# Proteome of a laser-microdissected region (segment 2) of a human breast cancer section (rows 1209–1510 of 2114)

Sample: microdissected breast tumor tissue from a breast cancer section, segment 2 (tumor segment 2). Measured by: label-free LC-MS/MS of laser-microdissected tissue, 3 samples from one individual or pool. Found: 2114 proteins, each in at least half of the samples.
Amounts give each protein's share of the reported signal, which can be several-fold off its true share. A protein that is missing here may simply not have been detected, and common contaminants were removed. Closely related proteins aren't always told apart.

Gene	Accession	Name	Abundance (ppm)	Detected in
AKR7A3	O95154	Aldo-keto reductase family 7 member A3	69	3/3
SLC25A22	Q9H936	Mitochondrial glutamate carrier 1	69	3/3
TMED4	Q7Z7H5	Transmembrane emp24 domain-containing protein 4	69	3/3
RPRD1B	Q9NQG5	Regulation of nuclear pre-mRNA domain-containing protein 1B	69	3/3
PRPSAP1	Q14558	Phosphoribosyl pyrophosphate synthase-associated protein 1	69	2/3
COPS4	Q9BT78	COP9 signalosome complex subunit 4	69	3/3
RBM12	Q9NTZ6	RNA-binding protein 12	68	3/3
TOMM70	O94826	Mitochondrial import receptor subunit TOM70	68	3/3
CSNK2B	P67870	Casein kinase II subunit beta	68	3/3
ATP6V1G1	O75348	V-type proton ATPase subunit G 1	68	3/3
BTF3	P20290	Transcription factor BTF3	68	3/3
A1BG	P04217	Alpha-1B-glycoprotein	68	3/3
TMX1	Q9H3N1	Thioredoxin-related transmembrane protein 1	68	3/3
UBE2L3/UBE2L5	P68036	Ubiquitin-conjugating enzyme E2 L3	67	3/3
PABPN1/BCL2L2	Q86U42	Polyadenylate-binding protein 2	67	3/3
NIT2	Q9NQR4	Omega-amidase NIT2	67	3/3
EIF3J	O75822	Eukaryotic translation initiation factor 3 subunit J	67	3/3
SNRPD1	P62314	Small nuclear ribonucleoprotein Sm D1	67	3/3
UBE2V1/UBE2V2	Q13404	Ubiquitin-conjugating enzyme E2 variant 1	67	3/3
SUPT16H	Q9Y5B9	FACT complex subunit SPT16	67	3/3
KYAT3	Q6YP21	Kynurenine--oxoglutarate transaminase 3	67	3/3
SF3A3	Q12874	Splicing factor 3A subunit 3	67	3/3
MMP14	P50281	Matrix metalloproteinase-14	67	2/3
NCLN	Q969V3	BOS complex subunit NCLN	66	3/3
AK1	P00568	Adenylate kinase isoenzyme 1	66	3/3
PNN	Q9H307	Pinin	66	3/3
TACSTD2	P09758	Tumor-associated calcium signal transducer 2	66	3/3
CCDC6	Q16204	Coiled-coil domain-containing protein 6	66	3/3
PYCR1	P32322	Pyrroline-5-carboxylate reductase 1, mitochondrial	66	3/3
GLG1	Q92896	Golgi apparatus protein 1	65	3/3
THRAP3	Q9Y2W1	Thyroid hormone receptor-associated protein 3	65	3/3
PON2	Q15165	Serum paraoxonase/arylesterase 2	65	3/3
ATP5ME	P56385	ATP synthase F(0) complex subunit e, mitochondrial	65	3/3
SEPTIN8	Q92599	Septin-8	65	3/3
SYNGR2	O43760	Synaptogyrin-2	65	3/3
FUBP3	Q96I24	Far upstream element-binding protein 3	65	3/3
PSMF1	Q92530	Proteasome inhibitor PI31 subunit	65	3/3
GOLGB1	Q14789	Golgin subfamily B member 1	65	3/3
OGDH	Q02218	2-oxoglutarate dehydrogenase complex component E1	65	3/3
GTF2I	P78347	General transcription factor II-I	64	3/3
CD44	P16070	CD44 antigen	64	3/3
MAPT	P10636	Microtubule-associated protein tau	64	3/3
NDUFB10	O96000	NADH dehydrogenase [ubiquinone] 1 beta subcomplex subunit 10	64	3/3
PRKACA/PRKACB	P17612	cAMP-dependent protein kinase catalytic subunit alpha	64	3/3
NUP210	Q8TEM1	Nuclear pore membrane glycoprotein 210	64	3/3
PMVK	Q15126	Phosphomevalonate kinase	64	3/3
RBBP9	O75884	Serine hydrolase RBBP9	64	3/3
SMC3	Q9UQE7	Structural maintenance of chromosomes protein 3	64	3/3
CNP	P09543	2',3'-cyclic-nucleotide 3'-phosphodiesterase	64	3/3
ADAM10	O14672	Disintegrin and metalloproteinase domain-containing protein 10	64	3/3
PSMD8	P48556	26S proteasome non-ATPase regulatory subunit 8	64	3/3
VASP	P50552	Vasodilator-stimulated phosphoprotein	64	3/3
ABCE1	P61221	ATP-binding cassette sub-family E member 1	64	3/3
ERAP1	Q9NZ08	Endoplasmic reticulum aminopeptidase 1	64	3/3
DNAJB11	Q9UBS4	DnaJ homolog subfamily B member 11	63	3/3
GLRX3	O76003	Glutaredoxin-3	63	3/3
RER1	O15258	Protein RER1	63	3/3
C9	P02748	Complement component C9	63	3/3
GART	P22102	Trifunctional purine biosynthetic protein adenosine-3	63	3/3
AP1M2	Q9Y6Q5	AP-1 complex subunit mu-2	63	3/3
NIT1	Q86X76	Deaminated glutathione amidase	63	3/3
LUC7L3	O95232	Luc7-like protein 3	63	3/3
HEXB	P07686	Beta-hexosaminidase subunit beta	63	3/3
BAX	Q07812	Apoptosis regulator BAX	62	3/3
DDX46	Q7L014	Probable ATP-dependent RNA helicase DDX46	62	3/3
RPS29	P62273	Small ribosomal subunit protein uS14	62	3/3
PRMT5	O14744	Protein arginine N-methyltransferase 5	62	3/3
CTBP2	P56545	C-terminal-binding protein 2	62	3/3
ADSS2	P30520	Adenylosuccinate synthetase isozyme 2	62	3/3
C1R	P00736	Complement C1r subcomponent	62	3/3
HSP90AB2P	Q58FF8	Putative heat shock protein HSP 90-beta 2	62	2/3
SLC25A13	Q9UJS0	Electrogenic aspartate/glutamate antiporter SLC25A13, mitochondrial	62	3/3
SHMT2	P34897	Serine hydroxymethyltransferase, mitochondrial	62	3/3
SLC25A1	P53007	Tricarboxylate transport protein, mitochondrial	62	3/3
MCTS1	Q9ULC4	Malignant T-cell-amplified sequence 1	61	3/3
TARDBP	Q13148	TAR DNA-binding protein 43	61	3/3
NDUFV1	P49821	NADH dehydrogenase [ubiquinone] flavoprotein 1, mitochondrial	61	3/3
XPNPEP1	Q9NQW7	Xaa-Pro aminopeptidase 1	61	3/3
ENDOD1	O94919	Endonuclease domain-containing 1 protein	61	3/3
COL4A1/COL4A5	P02462	Collagen alpha-1(IV) chain	61	3/3
IPO7	O95373	Importin-7	61	3/3
PAIP1	Q9H074	Polyadenylate-binding protein-interacting protein 1	61	3/3
GAA	P10253	Lysosomal alpha-glucosidase	61	3/3
RPS28	P62857	Small ribosomal subunit protein eS28	61	3/3
TRIM21	P19474	E3 ubiquitin-protein ligase TRIM21	61	3/3
VTA1	Q9NP79	Vacuolar protein sorting-associated protein VTA1 homolog	60	3/3
PRCP	P42785	Lysosomal Pro-X carboxypeptidase	60	3/3
LXN	Q9BS40	Latexin	60	3/3
DDRGK1	Q96HY6	DDRGK domain-containing protein 1	60	3/3
CD5L	O43866	CD5 antigen-like	60	3/3
ASL	P04424	Argininosuccinate lyase	60	3/3
PITPNA	Q00169	Phosphatidylinositol transfer protein alpha isoform	60	3/3
ETFA	P13804	Electron transfer flavoprotein subunit alpha, mitochondrial	60	3/3
TSG101	Q99816	Tumor susceptibility gene 101 protein	60	3/3
SRPRB	Q9Y5M8	Signal recognition particle receptor subunit beta	60	3/3
GCN1	Q92616	Stalled ribosome sensor GCN1	60	3/3
GFRA1	P56159	GDNF family receptor alpha-1	60	3/3
VIL1	P09327	Villin-1	59	3/3
TMOD3	Q9NYL9	Tropomodulin-3	59	3/3
CHD4/CHD5	Q14839	Chromodomain-helicase-DNA-binding protein 4	59	3/3
RAP1GDS1	P52306	Rap1 GTPase-GDP dissociation stimulator 1	59	3/3
ACIN1	Q9UKV3	Apoptotic chromatin condensation inducer in the nucleus	59	3/3
CARS1	P49589	Cysteine--tRNA ligase, cytoplasmic	59	3/3
SH3GLB1	Q9Y371	Endophilin-B1	58	3/3
TM9SF4	Q92544	Transmembrane 9 superfamily member 4	58	3/3
LSP1	P33241	Lymphocyte-specific protein 1	58	3/3
IGKV3-20	P01619	Immunoglobulin kappa variable 3-20	58	3/3
PSPC1	Q8WXF1	Paraspeckle component 1	58	3/3
LARP1	Q6PKG0	La-related protein 1	58	3/3
EMILIN1	Q9Y6C2	EMILIN-1	58	3/3
GNA11	P29992	Guanine nucleotide-binding protein subunit alpha-11	58	3/3
EIF4G2	P78344	Eukaryotic translation initiation factor 4 gamma 2	58	3/3
IPO5	O00410	Importin-5	58	3/3
TST	Q16762	Thiosulfate sulfurtransferase	57	3/3
LRRC47	Q8N1G4	Leucine-rich repeat-containing protein 47	57	3/3
HPRT1	P00492	Hypoxanthine-guanine phosphoribosyltransferase	57	3/3
ACOT13	Q9NPJ3	Acyl-coenzyme A thioesterase 13	57	3/3
SLC25A11	Q02978	Mitochondrial 2-oxoglutarate/malate carrier protein	56	3/3
LEMD2	Q8NC56	LEM domain-containing protein 2	56	3/3
PFDN6	O15212	Prefoldin subunit 6	55	3/3
VAMP8	Q9BV40	Vesicle-associated membrane protein 8	55	3/3
BAG6	P46379	Large proline-rich protein BAG6	55	3/3
SCAMP3	O14828	Secretory carrier-associated membrane protein 3	55	3/3
RUFY1	Q96T51	RUN and FYVE domain-containing protein 1	55	3/3
GNAI3	P08754	Guanine nucleotide-binding protein G(i) subunit alpha-3	55	3/3
PCOLCE	Q15113	Procollagen C-endopeptidase enhancer 1	55	3/3
PSMD7	P51665	26S proteasome non-ATPase regulatory subunit 7	55	3/3
COL5A1	P20908	Collagen alpha-1(V) chain	54	3/3
TBCB	Q99426	Tubulin-folding cofactor B	54	3/3
SNRPG/SNRPGP15	P62308	Small nuclear ribonucleoprotein G	54	3/3
ATP6V1H	Q9UI12	V-type proton ATPase subunit H	54	3/3
SNX27	Q96L92	Sorting nexin-27	54	3/3
CYB5B	O43169	Cytochrome b5 type B	54	3/3
CLEC3B	P05452	Tetranectin	54	3/3
MRPL12	P52815	Large ribosomal subunit protein bL12m	54	3/3
ACTL6A	O96019	Actin-like protein 6A	54	3/3
H2AX/H2AC1	P16104	Histone H2AX	54	3/3
CYFIP1/CYFIP2	Q7L576	Cytoplasmic FMR1-interacting protein 1	54	3/3
EIF3H	O15372	Eukaryotic translation initiation factor 3 subunit H	53	3/3
ARPC1A	Q92747	Actin-related protein 2/3 complex subunit 1A	53	3/3
EPB41L1	Q9H4G0	Band 4.1-like protein 1	53	3/3
ATP6V0D1	P61421	V-type proton ATPase subunit d 1	53	3/3
MAGOHB/MAGOH	Q96A72	Protein mago nashi homolog 2	53	3/3
PLAA	Q9Y263	Phospholipase A-2-activating protein	53	3/3
PEA15	Q15121	Astrocytic phosphoprotein PEA-15	53	3/3
ETHE1	O95571	Persulfide dioxygenase ETHE1, mitochondrial	53	3/3
GOLM2	Q6P4E1	Protein GOLM2	53	3/3
RSL1D1	O76021	Ribosomal L1 domain-containing protein 1	53	3/3
CDV3	Q9UKY7	Protein CDV3 homolog	53	3/3
MOV10	Q9HCE1	Helicase MOV-10	53	3/3
USP14	P54578	Ubiquitin carboxyl-terminal hydrolase 14	52	3/3
VBP1	P61758	Prefoldin subunit 3	52	3/3
RBM8A	Q9Y5S9	RNA-binding protein 8A	52	3/3
ERMP1	Q7Z2K6	Endoplasmic reticulum metallopeptidase 1	52	3/3
ECPAS	Q5VYK3	Proteasome adapter and scaffold protein ECM29	52	3/3
LYPLAL1	Q5VWZ2	Lysophospholipase-like protein 1	52	3/3
GMPPB	Q9Y5P6	Mannose-1-phosphate guanylyltransferase catalytic subunit beta	52	3/3
NDUFS8	O00217	NADH dehydrogenase [ubiquinone] iron-sulfur protein 8, mitochondrial	52	3/3
COPS6	Q7L5N1	COP9 signalosome complex subunit 6	52	3/3
ZC3HAV1	Q7Z2W4	Zinc finger CCCH-type antiviral protein 1	52	3/3
BAG3	O95817	BAG family molecular chaperone regulator 3	52	3/3
SMC1A	Q14683	Structural maintenance of chromosomes protein 1A	52	3/3
TSNAX	Q99598	Translin-associated protein X	52	3/3
SRSF6	Q13247	Serine/arginine-rich splicing factor 6	51	3/3
FIS1	Q9Y3D6	Mitochondrial fission 1 protein	51	2/3
CHCHD3	Q9NX63	MICOS complex subunit MIC19	51	3/3
H2AC6/H2AC25/H2AC4	Q93077	Histone H2A type 1-C	51	2/3
TCEA1	P23193	Transcription elongation factor A protein 1	51	3/3
NENF	Q9UMX5	Neudesin	51	3/3
AP2S1	P53680	AP-2 complex subunit sigma	51	3/3
DLST	P36957	Dihydrolipoyllysine-residue succinyltransferase component of 2-oxoglutarate dehydrogenase complex, mitochondrial	51	3/3
OSTF1	Q92882	Osteoclast-stimulating factor 1	51	3/3
RCC2	Q9P258	Protein RCC2	50	3/3
OCIAD2	Q56VL3	OCIA domain-containing protein 2	50	3/3
IDH3G	P51553	Isocitrate dehydrogenase [NAD] subunit gamma, mitochondrial	50	2/3
MRE11	P49959	Double-strand break repair protein MRE11	50	3/3
NCOA5	Q9HCD5	Nuclear receptor coactivator 5	50	3/3
MGP	P08493	Matrix Gla protein	50	3/3
P4HA1	P13674	Prolyl 4-hydroxylase subunit alpha-1	50	3/3
PPP5C	P53041	Serine/threonine-protein phosphatase 5	50	3/3
RBM47	A0AV96	RNA-binding protein 47	50	3/3
DAD1	P61803	Dolichyl-diphosphooligosaccharide--protein glycosyltransferase subunit DAD1	50	2/3
DERA	Q9Y315	Deoxyribose-phosphate aldolase	49	3/3
SMARCC2	Q8TAQ2	SWI/SNF complex subunit SMARCC2	49	3/3
NFKB2	Q00653	Nuclear factor NF-kappa-B p100 subunit	49	3/3
ME2	P23368	NAD-dependent malic enzyme, mitochondrial	49	2/3
SEC61A1/SEC61A2	P61619	Protein transport protein Sec61 subunit alpha isoform 1	49	3/3
PYCR3	Q53H96	Pyrroline-5-carboxylate reductase 3	49	3/3
SNAP23	O00161	Synaptosomal-associated protein 23	49	3/3
LAMP2	P13473	Lysosome-associated membrane glycoprotein 2	49	3/3
SRSF10	O75494	Serine/arginine-rich splicing factor 10	49	3/3
AP3B1	O00203	AP-3 complex subunit beta-1	49	3/3
CBR3	O75828	Carbonyl reductase [NADPH] 3	49	3/3
SEL1L	Q9UBV2	Protein sel-1 homolog 1	49	3/3
UQCRB	P14927	Cytochrome b-c1 complex subunit 7	49	3/3
APPL1	Q9UKG1	DCC-interacting protein 13-alpha	49	3/3
TRMT112	Q9UI30	Multifunctional methyltransferase subunit TRM112-like protein	48	3/3
LMCD1	Q9NZU5	LIM and cysteine-rich domains protein 1	48	3/3
SGTA	O43765	Small glutamine-rich tetratricopeptide repeat-containing protein alpha	48	3/3
EFHD1	Q9BUP0	EF-hand domain-containing protein D1	48	3/3
HDHD3	Q9BSH5	Haloacid dehalogenase-like hydrolase domain-containing protein 3	48	3/3
CMAS	Q8NFW8	N-acylneuraminate cytidylyltransferase	48	3/3
BRAF/ARAF/RAF1	P15056	Serine/threonine-protein kinase B-raf	48	3/3
ESRP1	Q6NXG1	Epithelial splicing regulatory protein 1	48	3/3
CSK	P41240	Tyrosine-protein kinase CSK	47	3/3
XPO7	Q9UIA9	Exportin-7	47	3/3
CDK5RAP3	Q96JB5	CDK5 regulatory subunit-associated protein 3	47	3/3
PLPBP	O94903	Pyridoxal phosphate homeostasis protein	47	3/3
ATP1B1	P05026	Sodium/potassium-transporting ATPase subunit beta-1	47	3/3
NUDT5	Q9UKK9	ADP-sugar pyrophosphatase	47	3/3
UFM1	P61960	Ubiquitin-fold modifier 1	47	3/3
HMOX2	P30519	Heme oxygenase 2	47	3/3
NOMO2/NOMO1/NOMO3	Q5JPE7	BOS complex subunit NOMO2	47	3/3
PTGES	O14684	Prostaglandin E synthase	47	2/3
PACSIN2	Q9UNF0	Protein kinase C and casein kinase substrate in neurons protein 2	46	3/3
TXNRD1	Q16881	Thioredoxin reductase 1, cytoplasmic	46	3/3
IGHA2	P0DOX2	Immunoglobulin alpha-2 heavy chain	46	3/3
PRXL2A	Q9BRX8	Peroxiredoxin-like 2A	46	3/3
SACM1L	Q9NTJ5	Phosphatidylinositol-3-phosphatase SAC1	46	3/3
AGT	P01019	Angiotensinogen	46	3/3
DENR	O43583	Density-regulated protein	46	3/3
FLOT2	Q14254	Flotillin-2	46	3/3
EEA1	Q15075	Early endosome antigen 1	46	3/3
HMGB3	O15347	High mobility group protein B3	45	2/3
CTBP1	Q13363	C-terminal-binding protein 1	45	3/3
STAU1	O95793	Double-stranded RNA-binding protein Staufen homolog 1	45	3/3
VPS4B	O75351	Vacuolar protein sorting-associated protein 4B	45	3/3
GRPEL1	Q9HAV7	GrpE protein homolog 1, mitochondrial	45	3/3
PPP2R5E	Q16537	Serine/threonine-protein phosphatase 2A 56 kDa regulatory subunit epsilon isoform	45	3/3
SUN2	Q9UH99	SUN domain-containing protein 2	45	3/3
NNMT	P40261	Nicotinamide N-methyltransferase	45	3/3
INF2	Q27J81	Inverted formin-2	44	3/3
RCN3	Q96D15	Reticulocalbin-3	44	3/3
UQCRH	P07919	Cytochrome b-c1 complex subunit 6, mitochondrial	44	2/3
SLC3A2	P08195	Amino acid transporter heavy chain SLC3A2	44	3/3
ILVBL	A1L0T0	2-hydroxyacyl-CoA lyase 2	44	3/3
CPSF6	Q16630	Cleavage and polyadenylation specificity factor subunit 6	44	3/3
STT3A	P46977	Dolichyl-diphosphooligosaccharide--protein glycosyltransferase subunit STT3A	44	3/3
NAE1	Q13564	NEDD8-activating enzyme E1 regulatory subunit	43	3/3
APIP	Q96GX9	Methylthioribulose-1-phosphate dehydratase	43	3/3
ASPH	Q12797	Aspartyl/asparaginyl beta-hydroxylase	43	3/3
PITPNB	P48739	Phosphatidylinositol transfer protein beta isoform	43	3/3
ACSL1	P33121	Long-chain-fatty-acid--CoA ligase 1	43	3/3
PPME1	Q9Y570	Protein phosphatase methylesterase 1	43	3/3
C5	P01031	Complement C5	43	2/3
COL5A2	P05997	Collagen alpha-2(V) chain	43	3/3
SRPX2	O60687	Sushi repeat-containing protein SRPX2	43	3/3
ABI1	Q8IZP0	Abl interactor 1	43	3/3
UCHL3	P15374	Ubiquitin carboxyl-terminal hydrolase isozyme L3	43	3/3
PTPN6	P29350	Tyrosine-protein phosphatase non-receptor type 6	42	3/3
UBA3	Q8TBC4	NEDD8-activating enzyme E1 catalytic subunit	42	3/3
ITGAV	P06756	Integrin alpha-V	42	3/3
APOC1	P02654	Apolipoprotein C-I	42	3/3
RHOG	P84095	Rho-related GTP-binding protein RhoG	42	2/3
RANBP3	Q9H6Z4	Ran-binding protein 3	42	3/3
ABHD12	Q8N2K0	Lysophosphatidylserine lipase ABHD12	42	3/3
OMD	Q99983	Osteomodulin	42	3/3
ADD1	P35611	Alpha-adducin	42	3/3
PODN	Q7Z5L7	Podocan	42	2/3
TRIP6	Q15654	Thyroid receptor-interacting protein 6	41	3/3
SWAP70	Q9UH65	Switch-associated protein 70	41	3/3
CTSA	P10619	Lysosomal protective protein	41	3/3
EIF5	P55010	Eukaryotic translation initiation factor 5	41	2/3
SEPHS1	P49903	Selenide, water dikinase 1	41	3/3
NIPSNAP2	O75323	Protein NipSnap homolog 2	41	2/3
ARFGAP2	Q8N6H7	ADP-ribosylation factor GTPase-activating protein 2	41	3/3
TOR1AIP1	Q5JTV8	Torsin-1A-interacting protein 1	41	3/3
SF1	Q15637	Splicing factor 1	41	3/3
CAD	P27708	Multifunctional protein CAD	41	3/3
RPA1	P27694	Replication protein A 70 kDa DNA-binding subunit	40	3/3
RBM4/RBM4B	Q9BWF3	RNA-binding protein 4	40	3/3
ACO1	P21399	Cytoplasmic aconitate hydratase	40	3/3
ABRACL	Q9P1F3	Costars family protein ABRACL	40	2/3
NDUFB9	Q9Y6M9	NADH dehydrogenase [ubiquinone] 1 beta subcomplex subunit 9	40	3/3
TMT1A	Q9H8H3	Thiol S-methyltransferase TMT1A	40	3/3
ITIH3	Q06033	Inter-alpha-trypsin inhibitor heavy chain H3	40	2/3
COPS3	Q9UNS2	COP9 signalosome complex subunit 3	40	3/3
SQSTM1	Q13501	Sequestosome-1	40	2/3
THOP1	P52888	Thimet oligopeptidase	40	3/3
FAM3C	Q92520	Protein FAM3C	40	3/3
PRKAR2B	P31323	cAMP-dependent protein kinase type II-beta regulatory subunit	40	3/3
ARPC5L	Q9BPX5	Actin-related protein 2/3 complex subunit 5-like protein	40	3/3
HCLS1	P14317	Hematopoietic lineage cell-specific protein	39	3/3
RBM25	P49756	RNA-binding protein 25	39	3/3
RTN3	O95197	Reticulon-3	39	3/3
HEXA	P06865	Beta-hexosaminidase subunit alpha	39	3/3
EIF4B	P23588	Eukaryotic translation initiation factor 4B	39	3/3
PDXK	O00764	Pyridoxal kinase	39	3/3
M6PR	P20645	Cation-dependent mannose-6-phosphate receptor	39	3/3
MSI2	Q96DH6	RNA-binding protein Musashi homolog 2	39	3/3
SAMM50	Q9Y512	Sorting and assembly machinery component 50 homolog	38	3/3
SEC24D	O94855	Protein transport protein Sec24D	38	3/3
TBL1XR1	Q9BZK7	F-box-like/WD repeat-containing protein TBL1XR1	38	3/3
COPG2	Q9UBF2	Coatomer subunit gamma-2	38	3/3
RAB25	P57735	Ras-related protein Rab-25	38	3/3
TP53I11	O14683	Tumor protein p53-inducible protein 11	38	3/3
RAB3D	O95716	Ras-related protein Rab-3D	38	3/3
NUDT4/NUDT4B	Q9NZJ9	Diphosphoinositol polyphosphate phosphohydrolase 2	38	3/3
EPS15L1	Q9UBC2	Epidermal growth factor receptor substrate 15-like 1	38	3/3
COASY	Q13057	Bifunctional coenzyme A synthase	38	3/3
RABEP1	Q15276	Rab GTPase-binding effector protein 1	38	3/3
TUBA4A	P68366	Tubulin alpha-4A chain	38	3/3